== Ap3s2 – Adaptor related protein complex 3 subunit sigma 2, Rattus norvegicus ==

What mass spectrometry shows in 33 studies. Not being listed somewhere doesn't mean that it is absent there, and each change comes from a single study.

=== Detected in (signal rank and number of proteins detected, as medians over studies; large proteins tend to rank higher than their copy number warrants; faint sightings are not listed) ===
• cerebral cortex — no. 990 of 3900 (1 study)
• cerebellum molecular layer — no. 1200 of 5100 (1 study)
• cerebellar white matter — no. 1400 of 4900 (1 study)
• nucleus accumbens — no. 1600 of 5900 (2 studies, 1200 to 1900)
• kidney tubules — no. 2100 of 5900 (1 study)
• hippocampus — no. 2000 of 5600 (5 studies, 1300 to 3600)
• brain — no. 2100 of 5700 (2 studies, 2000 to 2200)
• frontal cortex — no. 2200 of 5800 (2 studies, 1800 to 2600)
• neocortex — no. 1700 of 3300 (1 study)
• trigeminal ganglion — no. 2100 of 4800 (1 study)
• heart primordium — no. 3000 of 7200 (1 study)
• neurointermediate lobe of pituitary — no. 3200 of 7400 (2 studies, 2300 to 4100)
• heart left ventricle — no. 2400 of 3900 (1 study)
• primitive heart tube — no. 3300 of 7100 (1 study)
• heart — no. 2700 of 4600 (5 studies, 2100 to 3200)
• kidney — no. 3500 of 7300 (3 studies, 1900 to 4700)
• spinal cord — no. 3600 of 6700 (2 studies)
• glomerulus — no. 3600 of 6200 (1 study)
• left ventricle — no. 3600 of 5400 (1 study)
• right atrium — no. 3800 of 5700 (1 study)
• left atrium — no. 3800 of 5600 (1 study)
• NR8383 cells — no. 4200 of 6000 (1 study)
• INS-1E cells — no. 5600 of 10000 (1 study)

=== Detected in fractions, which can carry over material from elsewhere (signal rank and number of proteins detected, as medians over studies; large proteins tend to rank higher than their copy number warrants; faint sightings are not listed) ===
• brain, synaptic vesicles — no. 600 of 3200 (1 study)

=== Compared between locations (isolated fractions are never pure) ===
• synaptic vesicle fraction vs synaptosome fraction — Rattus norvegicus brain — 3.1× higher (n=3)
• membrane fraction vs total lysate — Rattus norvegicus INS-1E cells — 1.7× lower (n=3)